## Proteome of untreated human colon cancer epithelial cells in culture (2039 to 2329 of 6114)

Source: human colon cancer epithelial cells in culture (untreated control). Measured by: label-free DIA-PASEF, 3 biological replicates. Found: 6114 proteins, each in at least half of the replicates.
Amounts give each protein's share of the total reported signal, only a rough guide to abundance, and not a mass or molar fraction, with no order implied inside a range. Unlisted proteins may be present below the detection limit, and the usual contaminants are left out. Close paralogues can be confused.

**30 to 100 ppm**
gene name	accession
ABI2	Q9NYB9
ABLIM1	O14639
ACAA1	P09110
ACADSB	P45954
ACBD3	Q9H3P7
ACTR10	Q9NZ32
ADISSP	Q9GZN8
AHNAK2	Q8IVF2
AIP	O00170
AKT1S1	Q96B36
ANAPC1	Q9H1A4
ANAPC4	Q9UJX5
ANLN	Q9NQW6
AP3D1	O14617
APIP	Q96GX9
ARFGAP2	Q8N6H7
ARL8A	Q96BM9
ARRB1	P49407
ASS1	P00966
ATP6V1H	Q9UI12
BAZ1B	Q9UIG0
BCAS3	Q9H6U6
BCL9L	Q86UU0
BOD1L1	Q8NFC6
BRK1	Q8WUW1
C1orf52	Q8N6N3
C9orf78	Q9NZ63
CASP7	P55210
CAV1	Q03135
CBX6	O95503
CCNB1	P14635
CDC42BPA	Q5VT25
CDC73	Q6P1J9
CDCP1	Q9H5V8
CENPV	Q7Z7K6
CFAP20	Q9Y6A4
CFDP1	Q9UEE9
CHRAC1	Q9NRG0
CIP2A	Q8TCG1
CISD1	Q9NZ45
CKMT1A	P12532
CLPX	O76031
CLTB	P09497
CNP	P09543
COA4	Q9NYJ1
COPS6	Q7L5N1
COPZ1	P61923
CORO7	P57737
COX20	Q5RI15
CPSF2	Q9P2I0
CPT1A	P50416
CRLF3	Q8IUI8
CTPS2	Q9NRF8
CTSZ	Q9UBR2
CUL2	Q13617
CUL4B	Q13620
CWC15	Q9P013
DCAF1	Q9Y4B6
DCBLD2	Q96PD2
DIMT1	Q9UNQ2
DIS3	Q9Y2L1
DNAAF5	Q86Y56
DNAJB4	Q9UDY4
DNAJC11	Q9NVH1
DNASE2	O00115
DNMBP	Q6XZF7
DST	Q03001
EIF4A2	Q14240
EML2	O95834
EPHA2	P29317
EPN1	Q9Y6I3
EPN2	O95208
ERBIN	Q96RT1
ERCC6L	Q2NKX8
ESF1	Q9H501
EVPL	Q92817
EXOSC4	Q9NPD3
FADD	Q13158
FAF1	Q9UNN5
FAM107B	Q9H098
FAT1	Q14517
FBXO22	Q8NEZ5
FIS1	Q9Y3D6
FKBP8	Q14318
GADD45GIP1	Q8TAE8
GATAD2B	Q8WXI9
GATD1	Q8NB37
GFM1	Q96RP9
GIPC1	O14908
GIT1	Q9Y2X7
GLB1	P16278
GLTP	Q9NZD2
GPHN	Q9NQX3
GSTT2	P0CG29
HECTD1	Q9ULT8
HERC4	Q5GLZ8
HMOX2	P30519
HNRNPLL	Q8WVV9
HPS5	Q9UPZ3
HSF1	Q00613
HSPA2	P54652
ILK	Q13418
ING3	Q9NXR8
IPO11	Q9UI26
IPO4	Q8TEX9
ISCU	Q9H1K1
ITGA2	P17301
JMJD6	Q6NYC1
KDM3B	Q7LBC6
KGD4	P82909
KIF1C	O43896
KIF23	Q02241
KIF4A	O95239
LARP4B	Q92615
LSM14B	Q9BX40
LSM6	P62312
LUC7L	Q9NQ29
LYRM4	Q9HD34
LYRM7	Q5U5X0
LZIC	Q8WZA0
MAD1L1	Q9Y6D9
MAEA	Q7L5Y9
MAVS	Q7Z434
MBNL1	Q9NR56
MBNL2	Q5VZF2
MEMO1	Q9Y316
MGST3	O14880
MIOS	Q9NXC5
MISP	Q8IVT2
MLF2	Q15773
MPHOSPH6	Q99547
MRM3	Q9HC36
MRPL22	Q9NWU5
MRPL28	Q13084
MRPL3	P09001
MRPL45	Q9BRJ2
MRPS10	P82664
MRPS2	Q9Y399
MRPS34	P82930
MSH2	P43246
MSH6	P52701
MTERF3	Q96E29
NAGK	Q9UJ70
NAPG	Q99747
NAV1	Q8NEY1
NCAPG	Q9BPX3
NCAPH	Q15003
NCKAP1	Q9Y2A7
NDUFA13	Q9P0J0
NDUFAF3	Q9BU61
NDUFB3	O43676
NDUFB6	O95139
NECAP2	Q9NVZ3
NFATC3	Q12968
NHSL1	Q5SYE7
NLE1	Q9NVX2
NME2P1	O60361
NOA1	Q8NC60
NUCKS1	Q9H1E3
NUDCD3	Q8IVD9
NUP155	O75694
NUP62	P37198
NXF1	Q9UBU9
OCIAD1	Q9NX40
OCIAD2	Q56VL3
OGT	O15294
OPTN	Q96CV9
OSBPL9	Q96SU4
P3H1	Q32P28
PABIR2	Q7Z309
PAK1IP1	Q9NWT1
PAPOLA	P51003
PARP4	Q9UKK3
PCK2	Q16822
PCM1	Q15154
PCYOX1	Q9UHG3
PDRG1	Q9NUG6
PGRMC2	O15173
PHAX	Q9H814
PHC2	Q8IXK0
PHLDA2	Q53GA4
PHLDB2	Q86SQ0
PICALM	Q13492
PIP4K2C	Q8TBX8
PLAA	Q9Y263
PLRG1	O43660
POLDIP2	Q9Y2S7
POLR1G	O15446
POLR2D	O15514
PPIG	Q13427
PPP1R10	Q96QC0
PPP1R18	Q6NYC8
PPP1R8	Q12972
PPP2R5D	Q14738
PPP4C	P60510
PPP4R2	Q9NY27
PRKACB	P22694
PRKRA	O75569
PRPF38A	Q8NAV1
PRPF4	O43172
PTBP3	O95758
PTPN2	P17706
PUM1	Q14671
PUS7	Q96PZ0
RAB2A	P61019
RAB5A	P20339
RAB8A	P61006
RAE1	P78406
RAI14	Q9P0K7
RAVER1	Q8IY67
RBM15	Q96T37
RBM28	Q9NW13
RBM7	Q9Y580
RBPJ	Q06330
RHOC	P08134
RNF40	O75150
RPP30	P78346
RPRD1A	Q96P16
RPS6KB1	P23443
RRAS2	P62070
S100A6	P06703
SCRIB	Q14160
SDCBP	O00560
SF3A2	Q15428
SFXN1	Q9H9B4
SLC16A3	O15427
SLC25A1	P53007
SLC7A5	Q01650
SLTM	Q9NWH9
SMARCA4	P51532
SNIP1	Q8TAD8
SNX6	Q9UNH7
SNX9	Q9Y5X1
SPG21	Q9NZD8
SPTLC1	O15269
SREK1	Q8WXA9
SRP19	P09132
SRSF4	Q08170
STAG1	Q8WVM7
STAT6	P42226
STRIP1	Q5VSL9
STXBP2	Q15833
SUPT20H	Q8NEM7
SUPT5H	O00267
SURF2	Q15527
TASOR	Q9UK61
TCF12	Q99081
TCF25	Q9BQ70
TFCP2	Q12800
THOC2	Q8NI27
TIPRL	O75663
TMED4	Q7Z7H5
TNFRSF6B	O95407
TNS3	Q68CZ2
TOMM5	Q8N4H5
TPM1	P09493
TRAF3IP1	Q8TDR0
TRAFD1	O14545
TSG101	Q99816
TSPYL1	Q9H0U9
TSR2	Q969E8
TXLNA	P40222
UBA5	Q9GZZ9
UBE2C	O00762
UBE2R2	Q712K3
UBE2T	Q9NPD8
UBL4A	P11441
UBR4	Q5T4S7
UBR7	Q8N806
UBXN7	O94888
UCKL1	Q9NWZ5
UFC1	Q9Y3C8
UFL1	O94874
UTP18	Q9Y5J1
UTP25	Q68CQ4
UTP4	Q969X6
UXT	Q9UBK9
VPS37B	Q9H9H4
VWA8	A3KMH1
WBP2	Q969T9
WDR43	Q15061
WDR77	Q9BQA1
YAP1	P46937
YTHDC2	Q9H6S0
ZBTB7A	O95365
ZC3H14	Q6PJT7
ZC3H4	Q9UPT8
ZNF326	Q5BKZ1
ZNF638	Q14966
ZNG1B	Q8IUF1
ZPR1	O75312